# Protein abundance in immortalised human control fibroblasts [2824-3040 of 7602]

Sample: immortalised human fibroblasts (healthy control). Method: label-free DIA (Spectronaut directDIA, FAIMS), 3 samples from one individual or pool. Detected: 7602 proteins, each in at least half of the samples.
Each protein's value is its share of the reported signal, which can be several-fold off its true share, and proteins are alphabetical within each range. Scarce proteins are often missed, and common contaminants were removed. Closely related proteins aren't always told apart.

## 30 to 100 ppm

| gene name | protein id | protein |
| --- | --- | --- |
| ABCC4 | O15439 | ATP-binding cassette sub-family C member 4 |
| ABHD16A | O95870 | Phosphatidylserine lipase ABHD16A |
| ACADSB | P45954 | Short/branched chain specific acyl-CoA dehydrogenase, mitochondrial |
| ACP1 | P24666 | Low molecular weight phosphotyrosine protein phosphatase |
| AGRN | O00468 | Agrin |
| AP1S2 | P56377 | AP-1 complex subunit sigma-2 |
| ARL2 | P36404 | ADP-ribosylation factor-like protein 2 |
| ATP6V1C1 | P21283 | V-type proton ATPase subunit C 1 |
| BCL7C | Q8WUZ0 | B-cell CLL/lymphoma 7 protein family member C |
| C1GALT1C1 | Q96EU7 | C1GALT1-specific chaperone 1 |
| CDC42BPB | Q9Y5S2 | Serine/threonine-protein kinase MRCK beta |
| CENPF | P49454 | Centromere protein F |
| CFAP20 | Q9Y6A4 | Cilia- and flagella-associated protein 20 |
| CHMP6 | Q96FZ7 | Charged multivesicular body protein 6 |
| CIT | O14578 | Citron Rho-interacting kinase |
| CNRIP1 | Q96F85 | CB1 cannabinoid receptor-interacting protein 1 |
| CSK | P41240 | Tyrosine-protein kinase CSK |
| DDR2 | Q16832 | Discoidin domain-containing receptor 2 |
| DNAJC15 | Q9Y5T4 | DnaJ homolog subfamily C member 15 |
| DPP4 | P27487 | Dipeptidyl peptidase 4 |
| ERG28 | Q9UKR5 | Ergosterol biosynthetic protein 28 homolog |
| EXOC2 | Q96KP1 | Exocyst complex component 2 |
| FLRT2 | O43155 | Leucine-rich repeat transmembrane protein FLRT2 |
| GAPVD1 | Q14C86 | GTPase-activating protein and VPS9 domain-containing protein 1 |
| GNG5 | P63218 | Guanine nucleotide-binding protein G(I)/G(S)/G(O) subunit gamma-5 |
| GSTM2 | P28161 | Glutathione S-transferase Mu 2 |
| ICAM1 | P05362 | Intercellular adhesion molecule 1 |
| KCT2 | Q8NC54 | Keratinocyte-associated transmembrane protein 2 |
| LAMB2 | P55268 | Laminin subunit beta-2 |
| LANCL1 | O43813 | Glutathione S-transferase LANCL1 |
| LDLR | P01130 | Low-density lipoprotein receptor |
| LIG1 | P18858 | DNA ligase 1 |
| LPCAT3 | Q6P1A2 | Lysophospholipid acyltransferase 5 |
| LRRC8A | Q8IWT6 | Volume-regulated anion channel subunit LRRC8A |
| LYPLA1 | O75608 | Acyl-protein thioesterase 1 |
| MED14 | O60244 | Mediator of RNA polymerase II transcription subunit 14 |
| MEPCE | Q7L2J0 | 7SK snRNA methylphosphate capping enzyme |
| MTPAP | Q9NVV4 | Poly(A) RNA polymerase, mitochondrial |
| NAT14 | Q8WUY8 | Probable N-acetyltransferase 14 |
| NEDD4L | Q96PU5 | E3 ubiquitin-protein ligase NEDD4-like |
| NFS1 | Q9Y697 | Cysteine desulfurase |
| NSMCE3 | Q96MG7 | Non-structural maintenance of chromosomes element 3 homolog |
| OASL | Q15646 | 2'-5'-oligoadenylate synthase-like protein |
| OS9 | Q13438 | Protein OS-9 |
| PDXDC1 | Q6P996 | Pyridoxal-dependent decarboxylase domain-containing protein 1 |
| PEAK1 | Q9H792 | Inactive tyrosine-protein kinase PEAK1 |
| PI4KA | P42356 | Phosphatidylinositol 4-kinase alpha |
| PKN2 | Q16513 | Serine/threonine-protein kinase N2 |
| POLR1D | P0DPB6 | DNA-directed RNA polymerases I and III subunit RPAC2 |
| POLR1F | Q3B726 | DNA-directed RNA polymerase I subunit RPA43 |
| PPME1 | Q9Y570 | Protein phosphatase methylesterase 1 |
| PPP1R7 | Q15435 | Protein phosphatase 1 regulatory subunit 7 |
| PPP1R8 | Q12972 | Nuclear inhibitor of protein phosphatase 1 |
| PPP4R1 | Q8TF05 | Serine/threonine-protein phosphatase 4 regulatory subunit 1 |
| PSMF1 | Q92530 | Proteasome inhibitor PI31 subunit |
| PSMG1 | O95456 | Proteasome assembly chaperone 1 |
| PTPA | Q15257 | Serine/threonine-protein phosphatase 2A activator |
| RAD23A | P54725 | UV excision repair protein RAD23 homolog A |
| RBM7 | Q9Y580 | RNA-binding protein 7 |
| RING1 | Q06587 | E3 ubiquitin-protein ligase RING1 |
| RRP7A | Q9Y3A4 | Ribosomal RNA-processing protein 7 homolog A |
| SEPTIN6 | Q14141 | Septin-6 |
| SEPTIN8 | Q92599 | Septin-8 |
| SH3BGRL | O75368 | Adapter SH3BGRL |
| SHPRH | Q149N8 | E3 ubiquitin-protein ligase SHPRH |
| SLC30A1 | Q9Y6M5 | Proton-coupled zinc antiporter SLC30A1 |
| SNX12 | Q9UMY4 | Sorting nexin-12 |
| SORT1 | Q99523 | Sortilin |
| SPAG9 | O60271 | C-Jun-amino-terminal kinase-interacting protein 4 |
| SPC24 | Q8NBT2 | Kinetochore protein Spc24 |
| SPIN1 | Q9Y657 | Spindlin-1 |
| SPPL2A | Q8TCT8 | Signal peptide peptidase-like 2A |
| SUZ12 | Q15022 | Polycomb protein SUZ12 |
| TAOK1 | Q7L7X3 | Serine/threonine-protein kinase TAO1 |
| TIA1 | P31483 | Cytotoxic granule associated RNA binding protein TIA1 |
| TIMM8B | Q9Y5J9 | Mitochondrial import inner membrane translocase subunit Tim8 B |
| TIMP3 | P35625 | Metalloproteinase inhibitor 3 |
| TMEM30A | Q9NV96 | Cell cycle control protein 50A |
| TNPO3 | Q9Y5L0 | Transportin-3 |
| TRIM21 | P19474 | E3 ubiquitin-protein ligase TRIM21 |
| TRIP11 | Q15643 | Thyroid receptor-interacting protein 11 |
| TRIP4 | Q15650 | Activating signal cointegrator 1 |
| TRRAP | Q9Y4A5 | Transformation/transcription domain-associated protein |
| URB1 | O60287 | Nucleolar pre-ribosomal-associated protein 1 |
| VBP1 | P61758 | Prefoldin subunit 3 |
| VPS4A | Q9UN37 | Vacuolar protein sorting-associated protein 4A |
| ZCCHC8 | Q6NZY4 | Zinc finger CCHC domain-containing protein 8 |

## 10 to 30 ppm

| gene | protein id | protein name |
| --- | --- | --- |
| AFF1 | P51825 | AF4/FMR2 family member 1 |
| AKR1A1 | P14550 | Aldo-keto reductase family 1 member A1 |
| ALKBH5 | Q6P6C2 | RNA demethylase ALKBH5 |
| AMPD2 | Q01433 | AMP deaminase 2 |
| ANKRD17 | O75179 | Ankyrin repeat domain-containing protein 17 |
| AP3S1 | Q92572 | AP-3 complex subunit sigma-1 |
| ARG2 | P78540 | Arginase-2, mitochondrial |
| ARHGEF10 | O15013 | Rho guanine nucleotide exchange factor 10 |
| ASH2L | Q9UBL3 | Set1/Ash2 histone methyltransferase complex subunit ASH2 |
| ATG9A | Q7Z3C6 | Autophagy-related protein 9A |
| ATP2C1 | P98194 | Calcium-transporting ATPase type 2C member 1 |
| ATP5MF | P56134 | ATP synthase F(0) complex subunit f, mitochondrial |
| ATRIP | Q8WXE1 | ATR-interacting protein |
| ATRX | P46100 | Transcriptional regulator ATRX |
| BCAT1 | P54687 | Branched-chain-amino-acid aminotransferase, cytosolic |
| BLVRB | P30043 | Flavin reductase (NADPH) |
| BRK1 | Q8WUW1 | Protein BRICK1 |
| BROX | Q5VW32 | BRO1 domain-containing protein BROX |
| C4A/C4B | P0C0L4 | Complement C4-A |
| CAB39 | Q9Y376 | Calcium-binding protein 39 |
| CARM1 | Q86X55 | Histone-arginine methyltransferase CARM1 |
| CCDC6 | Q16204 | Coiled-coil domain-containing protein 6 |
| CCNB1 | P14635 | G2/mitotic-specific cyclin-B1 |
| CDC16 | Q13042 | Cell division cycle protein 16 homolog |
| CDCA7L | Q96GN5 | Cell division cycle-associated 7-like protein |
| CDK9 | P50750 | Cyclin-dependent kinase 9 |
| CERS2 | Q96G23 | Ceramide synthase 2 |
| CIAO1 | O76071 | Probable cytosolic iron-sulfur protein assembly protein CIAO1 |
| CIP2A | Q8TCG1 | Protein CIP2A |
| CRYBG1 | Q9Y4K1 | Beta/gamma crystallin domain-containing protein 1 |
| DDX31 | Q9H8H2 | ATP-dependent DNA helicase DDX31 |
| DSP | P15924 | Desmoplakin |
| DTX3L | Q8TDB6 | E3 ubiquitin-protein ligase DTX3L |
| EHMT1 | Q9H9B1 | Histone-lysine N-methyltransferase EHMT1 |
| ELP1 | O95163 | Elongator complex protein 1 |
| EPHB2 | P29323 | Ephrin type-B receptor 2 |
| EPS8 | Q12929 | Epidermal growth factor receptor kinase substrate 8 |
| ERCC3 | P19447 | General transcription and DNA repair factor IIH helicase/translocase subunit XPB |
| EXOC8 | Q8IYI6 | Exocyst complex component 8 |
| FAM210A | Q96ND0 | Protein FAM210A |
| FMNL3 | Q8IVF7 | Formin-like protein 3 |
| GALNT1 | Q10472 | Polypeptide N-acetylgalactosaminyltransferase 1 |
| GATAD2B | Q8WXI9 | Transcriptional repressor p66-beta |
| GEMIN4 | P57678 | Gem-associated protein 4 |
| GGT7 | Q9UJ14 | Glutathione hydrolase 7 |
| GNAI1 | P63096 | Guanine nucleotide-binding protein G(i) subunit alpha-1 |
| GOSR1 | O95249 | Golgi SNAP receptor complex member 1 |
| GSS | P48637 | Glutathione synthetase |
| HTATIP2 | Q9BUP3 | Protein HTATIP2 |
| ICE2 | Q659A1 | Little elongation complex subunit 2 |
| IDI1 | Q13907 | Isopentenyl-diphosphate Delta-isomerase 1 |
| ILKAP | Q9H0C8 | Integrin-linked kinase-associated serine/threonine phosphatase 2C |
| IMPDH1 | P20839 | Inosine-5'-monophosphate dehydrogenase 1 |
| INF2 | Q27J81 | Inverted formin-2 |
| INTS1 | Q8N201 | Integrator complex subunit 1 |
| ITSN2 | Q9NZM3 | Intersectin-2 |
| KIF18B | Q86Y91 | Kinesin-like protein KIF18B |
| KRT19 | P08727 | Keratin, type I cytoskeletal 19 |
| MAD1L1 | Q9Y6D9 | Mitotic spindle assembly checkpoint protein MAD1 |
| MAN1B1 | Q9UKM7 | Endoplasmic reticulum mannosyl-oligosaccharide 1,2-alpha-mannosidase |
| MCCC2 | Q9HCC0 | Methylcrotonoyl-CoA carboxylase beta chain, mitochondrial |
| MED27 | Q6P2C8 | Mediator of RNA polymerase II transcription subunit 27 |
| MRPS12 | O15235 | Small ribosomal subunit protein uS12m |
| MRPS18A | Q9NVS2 | Large ribosomal subunit protein mL66 |
| MRPS33 | Q9Y291 | Small ribosomal subunit protein mS33 |
| MYCBP | Q99417 | c-Myc-binding protein |
| NARS2 | Q96I59 | Asparaginyl-tRNA synthetase |
| NCAPD3 | P42695 | Condensin-2 complex subunit D3 |
| NDUFB6 | O95139 | NADH dehydrogenase [ubiquinone] 1 beta subcomplex subunit 6 |
| NIT1 | Q86X76 | Deaminated glutathione amidase |
| NRBP1 | Q9UHY1 | Nuclear receptor-binding protein |
| NTMT1 | Q9BV86 | N-terminal Xaa-Pro-Lys N-methyltransferase 1 |
| NUDT16L1 | Q9BRJ7 | Tudor-interacting repair regulator protein |
| OAS2 | P29728 | 2'-5'-oligoadenylate synthase 2 |
| ODR4 | Q5SWX8 | Protein odr-4 homolog |
| PARD3 | Q8TEW0 | Partitioning defective 3 homolog |
| PARN | O95453 | Poly(A)-specific ribonuclease PARN |
| PBK | Q96KB5 | Lymphokine-activated killer T-cell-originated protein kinase |
| PIN1 | Q13526 | Peptidyl-prolyl cis-trans isomerase NIMA-interacting 1 |
| POLA2 | Q14181 | DNA polymerase alpha subunit B |
| POP4 | O95707 | Ribonuclease P protein subunit p29 |
| PPL | O60437 | Periplakin |
| PPOX | P50336 | Protoporphyrinogen oxidase |
| PPP2R5C | Q13362 | Serine/threonine-protein phosphatase 2A 56 kDa regulatory subunit gamma isoform |
| PRKAG1 | P54619 | 5'-AMP-activated protein kinase subunit gamma-1 |
| PRORP | O15091 | Mitochondrial ribonuclease P catalytic subunit |
| PTDSS2 | Q9BVG9 | Phosphatidylserine synthase 2 |
| PTPRF | P10586 | Receptor-type tyrosine-protein phosphatase F |
| PTRHD1 | Q6GMV3 | Putative peptidyl-tRNA hydrolase PTRHD1 |
| QPCTL | Q9NXS2 | Glutaminyl-peptide cyclotransferase-like protein |
| QSOX1 | O00391 | Sulfhydryl oxidase 1 |
| RCOR1 | Q9UKL0 | REST corepressor 1 |
| REPS1 | Q96D71 | RalBP1-associated Eps domain-containing protein 1 |
| RNF213 | Q63HN8 | E3 ubiquitin-protein ligase RNF213 |
| RRAGA | Q7L523 | Ras-related GTP-binding protein A |
| SCAF1 | Q9H7N4 | Splicing factor, arginine/serine-rich 19 |
| SCFD2 | Q8WU76 | Sec1 family domain-containing protein 2 |
| SCYL1 | Q96KG9 | N-terminal kinase-like protein |
| SDHD | O14521 | Succinate dehydrogenase [ubiquinone] cytochrome b small subunit, mitochondrial |
| SEC23B | Q15437 | Protein transport protein Sec23B |
| SENP3 | Q9H4L4 | Sentrin-specific protease 3 |
| SGSH | P51688 | N-sulphoglucosamine sulphohydrolase |
| SH3GLB1 | Q9Y371 | Endophilin-B1 |
| SLC43A3 | Q8NBI5 | Equilibrative nucleobase transporter 1 |
| SMARCD1 | Q96GM5 | SWI/SNF-related matrix-associated actin-dependent regulator of chromatin subfamily D member 1 |
| SRSF4 | Q08170 | Serine/arginine-rich splicing factor 4 |
| TBC1D23 | Q9NUY8 | TBC1 domain family member 23 |
| TMA16 | Q96EY4 | Translation machinery-associated protein 16 |
| TMEM209 | Q96SK2 | Transmembrane protein 209 |
| TMX4 | Q9H1E5 | Thioredoxin-related transmembrane protein 4 |
| TNS1 | Q9HBL0 | Tensin-1 |
| TOM1L2 | Q6ZVM7 | TOM1-like protein 2 |
| TRIM26 | Q12899 | Tripartite motif-containing protein 26 |
| TRIO | O75962 | Triple functional domain protein |
| TRIOBP | Q9H2D6 | TRIO and F-actin-binding protein |
| TXNDC9 | O14530 | Thioredoxin domain-containing protein 9 |
| UACA | Q9BZF9 | Uveal autoantigen with coiled-coil domains and ankyrin repeats |
| UBE2E3 | Q969T4 | Ubiquitin-conjugating enzyme E2 E3 |
| UBIAD1 | Q9Y5Z9 | UbiA prenyltransferase domain-containing protein 1 |
| UFSP2 | Q9NUQ7 | Ufm1-specific protease 2 |
| UQCC1 | Q9NVA1 | Ubiquinol-cytochrome c reductase complex assembly factor 1 |
| USE1 | Q9NZ43 | Vesicle transport protein USE1 |
| USP15 | Q9Y4E8 | Ubiquitin carboxyl-terminal hydrolase 15 |
| VPS16 | Q9H269 | Vacuolar protein sorting-associated protein 16 homolog |
| VPS72 | Q15906 | Vacuolar protein sorting-associated protein 72 homolog |
| VRK2 | Q86Y07 | Serine/threonine-protein kinase VRK2 |
| WDR26 | Q9H7D7 | WD repeat-containing protein 26 |
| ZC3H4 | Q9UPT8 | Zinc finger CCCH domain-containing protein 4 |
| ZMYM4 | Q5VZL5 | Zinc finger MYM-type protein 4 |
| ZNF512 | Q96ME7 | Zinc finger protein 512 |